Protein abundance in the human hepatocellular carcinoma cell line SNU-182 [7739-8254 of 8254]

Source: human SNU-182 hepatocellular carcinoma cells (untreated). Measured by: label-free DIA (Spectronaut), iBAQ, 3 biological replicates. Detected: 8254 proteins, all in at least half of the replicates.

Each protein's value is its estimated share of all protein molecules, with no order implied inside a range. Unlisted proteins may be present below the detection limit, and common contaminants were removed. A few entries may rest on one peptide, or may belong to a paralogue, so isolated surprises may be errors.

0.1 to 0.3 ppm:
Phosphatidylcholine translocator ABCB4 (ABCB4); Target of Nesh-SH3 (ABI3BP); BRCA1-A complex subunit Abraxas 1 (ABRAXAS1); Ankyrin repeat and BTB/POZ domain-containing protein 2 (ABTB2); Angiotensin-converting enzyme (ACE); Alpha-actinin-2 (ACTN2); Disintegrin and metalloproteinase domain-containing protein 15 (ADAM15); A disintegrin and metalloproteinase with thrombospondin motifs 1 (ADAMTS1); ADAMTS-like protein 4 (ADAMTSL4); tRNA-specific adenosine deaminase 1 (ADAT1); Uncharacterized aarF domain-containing protein kinase 5 (ADCK5); ADP-ribosylhydrolase ARH1 (ADPRH).
Kynurenine formamidase (AFMID); Protein argonaute-4 (AGO4); Jouberin (AHI1); 5-aminolevulinate synthase, non-specific, mitochondrial (ALAS1); Ankyrin and armadillo repeat-containing protein (ANKAR); Ankyrin repeat and protein kinase domain-containing protein 1 (ANKK1); Anoctamin-8 (ANO8); Adenomatous polyposis coli protein (APC); ADP-ribosylation factor 1 (ARF1); Rho GTPase-activating protein 39 (ARHGAP39); Rho GTPase-activating protein 42 (ARHGAP42); Rho guanine nucleotide exchange factor 26 (ARHGEF26).
Rho guanine nucleotide exchange factor 37 (ARHGEF37); ADP-ribosylation factor-like protein 16 (ARL16); Abnormal spindle-like microcephaly-associated protein (ASPM); ATPase family AAA domain-containing protein 5 (ATAD5); BCL-6 corepressor-like protein 1 (BCORL1); BRD4-interacting chromatin-remodeling complex-associated protein (BICRA); Bridge-like lipid transfer protein family member 2 (BLTP2); Bone morphogenetic protein 6 (BMP6); Fanconi anemia group J protein (BRIP1); Uncharacterized protein C1orf87 (C1orf87); VWFA and cache domain-containing protein 1 (CACHD1); Cytosolic arginine sensor for mTORC1 subunit 1 (CASTOR1).
M-phase inducer phosphatase 2 (CDC25B); Cadherin-23 (CDH23); Cyclin-dependent kinase 10 (CDK10); Cyclin-dependent kinase 19 (CDK19); Centromere protein N (CENPN); Centrosome-associated protein 350 (CEP350); Cilia- and flagella-associated protein 54 (CFAP54); Complement factor H (CFH); Chromodomain-helicase-DNA-binding protein 6 (CHD6); Beta-chimaerin (CHN2); Calcium and integrin-binding protein 1 (CIB1); Protein CLEC16A (CLEC16A).
Battenin (CLN3); Circadian locomoter output cycles protein kaput (CLOCK); Claspin (CLSPN); Metal transporter CNNM2 (CNNM2); CCR4-NOT transcription complex subunit 6 (CNOT6); Consortin (CNST); Collagen alpha-1(XXVI) chain (COL26A1); Collagen alpha-3(IX) chain (COL9A3); Centrosomal P4.1-associated protein (CPAP); Casein kinase I isoform gamma-2 (CSNK1G2); cTAGE family member 2 (CTAGE1); Cytochrome P450 2C8 (CYP2C8).
Cytochrome P450 4F8 (CYP4F8); DALR anticodon-binding domain-containing protein 3 (DALRD3); DCN1-like protein 3 (DCUN1D3); Desmin (DES); DIS3-like exonuclease 1 (DIS3L); Dynein axonemal heavy chain 3 (DNAH3); DnaJ homolog subfamily C member 12 (DNAJC12); Dedicator of cytokinesis protein 8 (DOCK8); Protein downstream neighbor of Son (DONSON); Cytoplasmic dynein 2 intermediate chain 1 (DYNC2I1); Dual specificity tyrosine-phosphorylation-regulated kinase 1B (DYRK1B); Epithelial cell-transforming sequence 2 oncogene-like (ECT2L).
Ectopic P granules protein 5 homolog (EPG5); Epithelial-stromal interaction protein 1 (EPSTI1); DNA excision repair protein ERCC-8 (ERCC8); ERBB receptor feedback inhibitor 1 (ERRFI1); Separin (ESPL1); Steroid hormone receptor ERR1 (ESRRA); Exonuclease 1 (EXO1); Exostosin-like 3 (EXTL3); Protein FAM118A (FAM118A); Protein FAM131B (FAM131B); Protein FAM219B (FAM219B); Fibulin-2 (FBLN2).
F-box only protein 5 (FBXO5); Ferry endosomal RAB5 effector complex subunit 3 (FERRY3); Fez family zinc finger protein 2 (FEZF2); FIGNL1-interacting regulator of recombination and mitosis (FIRRM); Friend leukemia integration 1 transcription factor (FLI1); Folliculin-interacting protein 1 (FNIP1); Folliculin-interacting protein 2 (FNIP2); Forkhead box protein J2 (FOXJ2); Forkhead box protein O3 (FOXO3); Tyrosine-protein kinase Fyn (FYN); D-glucuronyl C5-epimerase (GLCE); Guanine nucleotide-binding protein subunit alpha-14 (GNA14).
RAB6-interacting golgin (GORAB); G protein-regulated inducer of neurite outgrowth 3 (GPRIN3); Glutathione peroxidase 6 (GPX6); GRAM domain-containing protein 4 (GRAMD4); E3 ubiquitin-protein ligase HACE1 (HACE1); Homocysteine-responsive endoplasmic reticulum-resident ubiquitin-like domain member 2 protein (HERPUD2); Hepatocyte growth factor (HGF); Transcription factor HIVEP2 (HIVEP2); HLA class I histocompatibility antigen, alpha chain E (HLA-E); Heparanase (HPSE); Intraflagellar transport protein 52 homolog (IFT52); Intraflagellar transport protein 70A (IFT70A).
Inositol 1,4,5-trisphosphate-gated calcium channel ITPR1 (ITPR1); Jun dimerization protein 2 (JDP2); Kalirin (KALRN); Kazrin (KAZN); BTB/POZ domain-containing protein KCTD2 (KCTD2); Uncharacterized protein KIAA0825 (KIAA0825); UPF0606 protein KIAA1549 (KIAA1549); Kinesin-like protein KIF18A (KIF18A); Kelch-like protein 13 (KLHL13); Laminin subunit alpha-2 (LAMA2); Leukemia inhibitory factor receptor (LIFR); Transforming growth factor beta activator LRRC32 (LRRC32).
Mastermind-like domain-containing protein 1 (MAMLD1); Glycoprotein endo-alpha-1,2-mannosidase-like protein (MANEAL); Mitogen-activated protein kinase kinase kinase 1 (MAP3K1); Meiosis regulator and mRNA stability factor 1 (MARF1); Microtubule-associated serine/threonine-protein kinase 2 (MAST2); Methyl-CpG-binding domain protein 4 (MBD4); Guanine nucleotide exchange factor DBS (MCF2L); Protein MCM10 homolog (MCM10); MAPK regulated corepressor interacting protein 2 (MCRIP2); Multiple epidermal growth factor-like domains protein 8 (MEGF8); Muscular LMNA-interacting protein (MLIP); Max-like protein X (MLX).
Protein MMP24OS (MMP24OS); MOB kinase activator 3A (MOB3A); Molybdenum cofactor biosynthesis protein 1 (MOCS1); MutS protein homolog 5 (MSH5); Peptide chain release factor 1, mitochondrial (MTRF1); Unconventional myosin-XIX (MYO19); Unconventional myosin-IXa (MYO9A); Neuron navigator 3 (NAV3); Neurobeachin-like protein 1 (NBEAL1); Condensin-2 complex subunit H2 (NCAPH2); Nuclear receptor coactivator 7 (NCOA7); Endonuclease 8-like 2 (NEIL2).
Serine/threonine-protein kinase Nek1 (NEK1); Serine/threonine-protein kinase Nek3 (NEK3); Ninein (NIN); Nephrocystin-4 (NPHP4); Mineralocorticoid receptor (NR3C2); NUAK family SNF1-like kinase 2 (NUAK2); Oxytocin receptor (OXTR); Transmembrane prolyl 4-hydroxylase (P4HTM); Polyadenylate-binding protein 4-like (PABPC4L); Paladin (PALD1); Peptidyl-glycine alpha-amidating monooxygenase (PAM); Partitioning defective 3 homolog B (PARD3B).
Protocadherin alpha-4 (PCDHA4); Polycomb group RING finger protein 2 (PCGF2); [Pyruvate dehydrogenase [acetyl-transferring]]-phosphatase 2, mitochondrial (PDP2); All trans-polyprenyl-diphosphate synthase PDSS1 (PDSS1); Sesquipedalian-1 (PHETA1); Pleckstrin homology-like domain family B member 3 (PHLDB3); Pleckstrin homology domain-containing family G member 1 (PLEKHG1); Pleckstrin homology domain-containing family H member 2 (PLEKHH2); Phospholipid transfer protein (PLTP); Plexin-B1 (PLXNB1); Pogo transposable element with KRAB domain (POGK); Protein phosphatase 1 regulatory subunit 35 (PPP1R35).
Vitamin K-dependent protein S (PROS1); Proline-rich protein 5-like (PRR5L); Presenilin-2 (PSEN2); Tyrosine-protein phosphatase non-receptor type 18 (PTPN18); Tyrosine-protein phosphatase non-receptor type 21 (PTPN21); Receptor-type tyrosine-protein phosphatase S (PTPRS); RNA-binding protein 20 (RBM20); Reticulophagy regulator 1 (RETREG1); Required for excision 1-B domain-containing protein (REX1BD); Rho-related GTP-binding protein RhoD (RHOD); Ras and Rab interactor 2 (RIN2); E3 ubiquitin-protein ligase RLIM (RLIM).
E3 ubiquitin-protein ligase RNF13 (RNF13); RUN domain-containing protein 1 (RUNDC1); Specifically androgen-regulated gene protein (SARG); Spindle assembly abnormal protein 6 homolog (SASS6); S phase cyclin A-associated protein in the endoplasmic reticulum (SCAPER); Semaphorin-3E (SEMA3E); Histone-lysine N-methyltransferase SETD1B (SETD1B); Swi5-dependent recombination DNA repair protein 1 homolog (SFR1); Beta-sarcoglycan (SGCB); Shugoshin 2 (SGO2); Endophilin-A1 (SH3GL2); Signal-induced proliferation-associated 1-like protein 2 (SIPA1L2).
Spindle and kinetochore-associated protein 3 (SKA3); Monocarboxylate transporter 2 (SLC16A7); Thiamine transporter 2 (SLC19A3); Mitochondrial adenyl nucleotide antiporter SLC25A25 (SLC25A25); Mitochondrial glycine transporter (SLC25A38); Mitochondrial coenzyme A transporter SLC25A42 (SLC25A42); Solute carrier family 25 member 44 (SLC25A44); Proton-coupled amino acid transporter 1 (SLC36A1); Sodium-coupled neutral amino acid symporter 1 (SLC38A1); Proton-coupled folate transporter (SLC46A1); Slit homolog 3 protein (SLIT3); Telomerase-binding protein EST1A (SMG6).
Sphingomyelin phosphodiesterase 2 (SMPD2); E3 ubiquitin-protein ligase SMURF2 (SMURF2); Synaptosomal-associated protein 25 (SNAP25); Synaptosomal-associated protein 47 (SNAP47); snRNA-activating protein complex subunit 2 (SNAPC2); snRNA-activating protein complex subunit 3 (SNAPC3); Suppressor of cytokine signaling 6 (SOCS6); VPS10 domain-containing receptor SorCS1 (SORCS1); Transcription factor Sp8 (SP8); Striated muscle preferentially expressed protein kinase (SPEG); A-kinase anchor protein SPHKAP (SPHKAP); Spondin-1 (SPON1).
Cohesin subunit SA-3 (STAG3); StAR-related lipid transfer protein 13 (STARD13); Stathmin-3 (STMN3); Nesprin-3 (SYNE3); Taste receptor type 2 member 1 (TAS2R1); Threonine aspartase 1 (TASP1); 3'-5' RNA nuclease TATDN2 (TATDN2); Transcription elongation factor A protein-like 8 (TCEAL8); Transcriptional enhancer factor TEF-3 (TEAD4); Telomerase protein component 1 (TEP1); Transcription factor AP-4 (TFAP4); Protein THEMIS2 (THEMIS2).
Rho guanine nucleotide exchange factor TIAM2 (TIAM2); Transmembrane protein 87B (TMEM87B); Transmembrane protein 94 (TMEM94); Tropomodulin-2 (TMOD2); Tumor necrosis factor receptor superfamily member 21 (TNFRSF21); TNF receptor-associated factor 4 (TRAF4); Trafficking kinesin-binding protein 2 (TRAK2); Tripartite motif-containing protein 60 (TRIM60); Tetratricopeptide repeat protein 31 (TTC31); Titin (TTN); Tubulin alpha chain-like 3 (TUBAL3); Gamma-tubulin complex component 5 (TUBGCP5).
Thioredoxin domain-containing protein 16 (TXNDC16); Ubiquitin-conjugating enzyme E2 J2 (UBE2J2); Ubinuclein-1 (UBN1); Ubiquitin domain-containing protein 2 (UBTD2); Protein unc-93 homolog B1 (UNC93B1); Ubiquitin carboxyl-terminal hydrolase 1 (USP1); Protein Wnt-5b (WNT5B); Bifunctional 3'-5' exonuclease/ATP-dependent helicase WRN (WRN); Protein WWC3 (WWC3); YY1-associated factor 2 (YAF2); Zinc finger and BTB domain-containing protein 11 (ZBTB11); Zinc finger and BTB domain-containing protein 40 (ZBTB40).
Zinc finger CCHC domain-containing protein 13 (ZCCHC13); Zinc finger MIZ domain-containing protein 1 (ZMIZ1); Zinc finger protein 225 (ZNF225); Zinc finger protein 433 (ZNF433); Zinc finger protein 479 (ZNF479); Zinc finger protein 532 (ZNF532); Zinc finger protein 556 (ZNF556); Zinc finger protein 639 (ZNF639); Zinc finger protein 669 (ZNF669); Zinc finger protein 791 (ZNF791); Zinc finger protein 883 (ZNF883); Zinc finger protein 93 (ZNF93).
Zinc finger ZZ-type and EF-hand domain-containing protein 1 (ZZEF1).

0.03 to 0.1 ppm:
ATP-binding cassette sub-family C member 10 (ABCC10); A disintegrin and metalloproteinase with thrombospondin motifs 20 (ADAMTS20); AarF domain-containing protein kinase 1 (ADCK1); Adenylate cyclase type 10 (ADCY10); Adenylate cyclase type 2 (ADCY2); Beta-adducin (ADD2); Activity-dependent neuroprotector homeobox protein 2 (ADNP2); A-kinase anchor protein 5 (AKAP5); Microtubule organization protein AKNA (AKNA); Centrosome-associated protein ALMS1 (ALMS1); Ankyrin repeat domain-containing protein 11 (ANKRD11); Diamine oxidase [copper-containing] (AOC1); Rho guanine nucleotide exchange factor 6 (ARHGEF6); Arylsulfatase D (ARSD); Polycomb group protein ASXL1 (ASXL1); BBSome complex member BBS4 (BBS4); BCL-6 corepressor (BCOR); Bone morphogenetic protein receptor type-2 (BMPR2); Breast cancer type 2 susceptibility protein (BRCA2); Uncharacterized bromodomain-containing protein 10 (BRD10); Serine/threonine-protein kinase BRSK2 (BRSK2); Bromodomain and WD repeat-containing protein 1 (BRWD1); Bromodomain and WD repeat-containing protein 3 (BRWD3); Calcineurin-binding protein cabin-1 (CABIN1); CDK5 and ABL1 enzyme substrate 1 (CABLES1); Coiled-coil and C2 domain-containing protein 2A (CC2D2A); Coiled-coil domain-containing protein 149 (CCDC149); Coiled-coil domain-containing protein 18 (CCDC18); Protein Daple (CCDC88C).
Coiled-coil domain-containing protein 91 (CCDC91); G1/S-specific cyclin-E1 (CCNE1); Serine-rich coiled-coil domain-containing protein 2 (CCSER2); Programmed cell death 1 ligand 1 (CD274); CD5 antigen-like (CD5L); Cadherin-3 (CDH3); Centrosomal protein of 112 kDa (CEP112); Centrosomal protein of 95 kDa (CEP95); H(+)/Cl(-) exchange transporter 6 (CLCN6); Connector enhancer of kinase suppressor of ras 2 (CNKSR2); Carboxypeptidase N catalytic chain (CPN1); Cytochrome P450 4V2 (CYP4V2); Protocadherin-23 (DCHS2); Disco-interacting protein 2 homolog C (DIP2C); Dixin (DIXDC1); DNA replication ATP-dependent helicase/nuclease DNA2 (DNA2); Dynein axonemal assembly factor 9 (DNAAF9); Dynein axonemal heavy chain 1 (DNAH1); Dynein axonemal heavy chain 12 (DNAH12); Dermatan-sulfate epimerase-like protein (DSEL); Probable E3 ubiquitin-protein ligase DTX2 (DTX2); Transcription factor E2F5 (E2F5); Eukaryotic translation initiation factor 2-alpha kinase 1 (EIF2AK1); Eukaryotic translation initiation factor 4E type 3 (EIF4E3); Endosome-associated-trafficking regulator 1 (ENTR1); Glutamate-rich protein 1 (ERICH1); Protein FAM193B (FAM193B); Protein FAM234B (FAM234B); Fanconi anemia group A protein (FANCA).
Fanconi anemia group G protein (FANCG); IgGFc-binding protein (FCGBP); Protein fem-1 homolog B (FEM1B); FGGY carbohydrate kinase domain-containing protein (FGGY); Dimethylaniline monooxygenase [N-oxide-forming] 4 (FMO4); Forkhead box protein M1 (FOXM1); FERM domain-containing protein 4A (FRMD4A); Follistatin-related protein 5 (FSTL5); Glucocorticoid modulatory element-binding protein 1 (GMEB1); Guanine nucleotide-binding protein subunit beta-5 (GNB5); N-acetylglucosamine-1-phosphotransferase subunits alpha/beta (GNPTAB); GON-4-like protein (GON4L); Glycerol-3-phosphate acyltransferase 1, mitochondrial (GPAM); G-protein coupled receptor-associated sorting protein 2 (GPRASP2); Guanylyl cyclase-activating protein 3 (GUCA1C); Guanylate cyclase soluble subunit beta-1 (GUCY1B1); Little elongation complex subunit 1 (ICE1); Intraflagellar transport protein 80 homolog (IFT80); Type II inositol 1,4,5-trisphosphate 5-phosphatase (INPP5B); IQ motif and SEC7 domain-containing protein 2 (IQSEC2); Interferon regulatory factor 9 (IRF9); Potassium channel subfamily K member 12 (KCNK12); Kinesin-like protein KIF3C (KIF3C); Kelch domain-containing protein 3 (KLHDC3); Histone-lysine N-methyltransferase 2C (KMT2C); Leptin receptor gene-related protein (LEPROT); Lipase maturation factor 1 (LMF1); Serine/threonine-protein kinase LMTK2 (LMTK2); Leucine-rich repeat-containing protein 7 (LRRC7).
MAM domain-containing protein 2 (MAMDC2); Mitogen-activated protein kinase kinase kinase 3 (MAP3K3); Microtubule-associated protein 6 (MAP6); Major facilitator superfamily domain-containing protein 9 (MFSD9); MHC class I polypeptide-related sequence B (MICB); DNA mismatch repair protein Mlh3 (MLH3); MLX-interacting protein (MLXIP); Microtubule cross-linking factor 3 (MTCL3); Myopalladin (MYPN); Deubiquitinase MYSM1 (MYSM1); Myelin transcription factor 1-like protein (MYT1L); Nucleus accumbens-associated protein 2 (NACC2); Neurobeachin-like protein 2 (NBEAL2); Neurogenic locus notch homolog protein 1 (NOTCH1); Histone-lysine N-methyltransferase, H3 lysine-36 specific (NSD1); Nuclear protein 1 (NUPR1); Melanopsin (OPN4); Olfactory receptor 6C1 (OR6C1); Oxysterol-binding protein-related protein 6 (OSBPL6); Pantothenate kinase 1 (PANK1); PAS domain-containing serine/threonine-protein kinase (PASK); Proprotein convertase subtilisin/kexin type 6 (PCSK6); Polyhomeotic-like protein 1 (PHC1); Putative phosphatidylinositol 4-kinase alpha-like protein P2 (PI4KAP2); Pleckstrin homology domain-containing family M member 1 (PLEKHM1); Serine/threonine-protein kinase PLK4 (PLK4); Plexin-A2 (PLXNA2); Inositol hexakisphosphate and diphosphoinositol-pentakisphosphate kinase 1 (PPIP5K1); Serine/threonine-protein phosphatase 2A regulatory subunit B'' subunit alpha (PPP2R3A).
Protein kinase C eta type (PRKCH); cGMP-dependent protein kinase 1 (PRKG1); Neurotrypsin (PRSS12); PWWP domain-containing DNA repair factor 3B (PWWP3B); Retinoblastoma-like protein 2 (RBL2); Regulator of G-protein signaling 12 (RGS12); GTP-binding protein Rit1 (RIT1); Zinc finger protein Rlf (RLF); E3 ubiquitin-protein ligase RNF138 (RNF138); E3 ubiquitin-protein ligase RNF168 (RNF168); E3 ubiquitin-protein ligase RNF6 (RNF6); Rotatin (RTTN); RWD domain-containing protein 3 (RWDD3); Sex comb on midleg-like protein 4 (SCML4); Semaphorin-4F (SEMA4F); Sentrin-specific protease 5 (SENP5); SH3 and multiple ankyrin repeat domains protein 2 (SHANK2); Solute carrier family 12 member 6 (SLC12A6); Solute carrier family 2, facilitated glucose transporter member 4 (SLC2A4); Sodium-driven chloride bicarbonate exchanger (SLC4A10); Sodium- and chloride-dependent GABA transporter 3 (SLC6A11); Sodium-dependent neutral amino acid transporter SLC6A17 (SLC6A17); Protein SLFN14 (SLFN14); SLIT and NTRK-like protein 3 (SLITRK3); Suppressor of cytokine signaling 2 (SOCS2); Spermatogenesis-associated protein 31H1 (SPATA31H1); Transcription initiation factor TFIID subunit 1-like (TAF1L); TBC1 domain family member 12 (TBC1D12); TBC1 domain family member 8B (TBC1D8B).
Testis-expressed protein 15 (TEX15); Peroxynitrite isomerase THAP4 (THAP4); Tight junction protein ZO-3 (TJP3); Transmembrane protein 131-like (TMEM131L); Transmembrane protein 47 (TMEM47); Tenascin-R (TNR); Tripartite motif-containing protein 59 (TRIM59); Thiosulfate sulfurtransferase/rhodanese-like domain-containing protein 2 (TSTD2); Ubiquitin-associated and SH3 domain-containing protein A (UBASH3A); Ubinuclein-2 (UBN2); UBX domain-containing protein 2B (UBXN2B); Protein unc-13 homolog C (UNC13C); Ubiquitin carboxyl-terminal hydrolase 54 (USP54); von Willebrand factor A domain-containing protein 3B (VWA3B); von Willebrand factor D and EGF domain-containing protein (VWDE); WD repeat and FYVE domain-containing protein 3 (WDFY3); Wee1-like protein kinase (WEE1); Winged helix repair factor 1 (WHR1); Endoribonuclease ZC3H12A (ZC3H12A); Zinc finger CCHC domain-containing protein 24 (ZCCHC24); Palmitoyltransferase ZDHHC12 (ZDHHC12); Zinc finger protein ZFP2 (ZFP2); Zinc finger protein 82 homolog (ZFP82); Zinc finger matrin-type protein 3 (ZMAT3); Zinc finger protein 276 (ZNF276); Zinc finger protein 277 (ZNF277); Zinc finger protein 3 (ZNF3); Zinc finger protein 655 (ZNF655); Zinc finger protein 696 (ZNF696).
Zinc finger protein 710 (ZNF710); Zinc finger protein 891 (ZNF891).

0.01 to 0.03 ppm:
Alpha-protein kinase 2 (ALPK2); Ataxin-7 (ATXN7); Zinc finger protein basonuclin-2 (BNC2); Calpain-8 (CAPN8); Collagen alpha-2(XI) chain (COL11A2); Catenin delta-2 (CTNND2); Diacylglycerol kinase delta (DGKD); Dynein heavy chain domain-containing protein 1 (DNHD1); Ecto-NOX disulfide-thiol exchanger 1 (ENOX1); Formin-1 (FMN1); GREB1-like protein (GREB1L); Histone deacetylase 5 (HDAC5); Phosphatidylinositol 4,5-bisphosphate 5-phosphatase A (INPP5J); Protein Jumonji (JARID2); Kinesin-like protein KIF26B (KIF26B); Lipoxygenase homology domain-containing protein 1 (LOXHD1); Lysophosphatidic acid receptor 3 (LPAR3); Leucine-rich repeat-containing protein 10 (LRRC10); Latent-transforming growth factor beta-binding protein 3 (LTBP3); Membrane-associated guanylate kinase, WW and PDZ domain-containing protein 2 (MAGI2); Mitogen-activated protein kinase kinase kinase 9 (MAP3K9); Megakaryocyte-associated tyrosine-protein kinase (MATK); MORC family CW-type zinc finger protein 4 (MORC4); Neurobeachin (NBEA); Papilin (PAPLN); 6-phosphofructo-2-kinase/fructose-2,6-bisphosphatase 4 (PFKFB4); PH domain leucine-rich repeat-containing protein phosphatase 1 (PHLPP1); Plexin-C1 (PLXNC1).
Peroxisome proliferator-activated receptor gamma coactivator-related protein 1 (PPRC1); Reversion-inducing cysteine-rich protein with Kazal motifs (RECK); RANBP2-like and GRIP domain-containing protein 1 (RGPD1); AP-4 complex accessory subunit RUSC2 (RUSC2); Sal-like protein 1 (SALL1); Sterile alpha motif domain-containing protein 11 (SAMD11); Sodium channel and clathrin linker 1 (SCLT1); E3 ubiquitin-protein ligase SIAH2 (SIAH2); CMP-sialic acid transporter (SLC35A1); Transcription factor SOX-4 (SOX4); Spectrin beta chain, erythrocytic (SPTB); Sterol regulatory element-binding protein 1 (SREBF1); Tectonic-2 (TCTN2); Alpha-tectorin (TECTA); BTB/POZ domain-containing adapter for CUL3-mediated RhoA degradation protein 2 (TNFAIP1); Ubiquitin carboxyl-terminal hydrolase 53 (USP53); Ubiquitin carboxyl-terminal hydrolase 9Y (USP9Y); Intermembrane lipid transfer protein VPS13D (VPS13D); WD repeat- and FYVE domain-containing protein 4 (WDFY4); Zinc finger and BTB domain-containing protein 38 (ZBTB38); Zinc finger E-box-binding homeobox 1 (ZEB1); Zinc finger homeobox protein 4 (ZFHX4); Zinc finger protein 211 (ZNF211); Zinc finger protein 544 (ZNF544); ZZ-type zinc finger-containing protein 3 (ZZZ3).

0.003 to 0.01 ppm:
Adhesion G protein-coupled receptor L3 (ADGRL3); Coiled-coil domain-containing protein 85A (CCDC85A); Dedicator of cytokinesis protein 2 (DOCK2); Protocadherin Fat 4 (FAT4); Voltage-gated delayed rectifier potassium channel KCNH8 (KCNH8); Multimerin-1 (MMRN1); NACHT, LRR and PYD domains-containing protein 9 (NLRP9); Protocadherin gamma-A5 (PCDHGA5); PR domain zinc finger protein 15 (PRDM15); DNA-binding protein RFX7 (RFX7); Semaphorin-3D (SEMA3D); Teashirt homolog 3 (TSHZ3); Zinc finger and BTB domain-containing protein 17 (ZBTB17); Zinc finger protein with KRAB and SCAN domains 4 (ZKSCAN4); Zinc finger protein 624 (ZNF624); Zinc finger protein 658 (ZNF658).

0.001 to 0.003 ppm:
Leucine-rich repeat transmembrane protein CCDC168 (CCDC168); Low-density lipoprotein receptor-related protein 12 (LRP12); Ubiquitin carboxyl-terminal hydrolase 49 (USP49); Zinc finger and BTB domain-containing protein 48 (ZBTB48); Zinc finger protein 266 (ZNF266).

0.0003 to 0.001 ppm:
Coiled-coil domain-containing protein 178 (CCDC178).